# Danio rerio dcps (m7GpppX diphosphatase)

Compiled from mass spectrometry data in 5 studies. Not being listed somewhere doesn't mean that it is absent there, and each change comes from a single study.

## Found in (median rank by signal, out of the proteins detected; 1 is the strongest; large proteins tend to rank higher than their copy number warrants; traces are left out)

- sperm [rank 1600 of 4700 (1 study)]
- liver [rank 2000 of 5200 (1 study)]
- larval trunk [rank 2500 of 5700 (1 study)]
- PAC2 cells [rank 2700 of 6400 (1 study)]
- atrium [rank 3300 of 5300 (1 study)]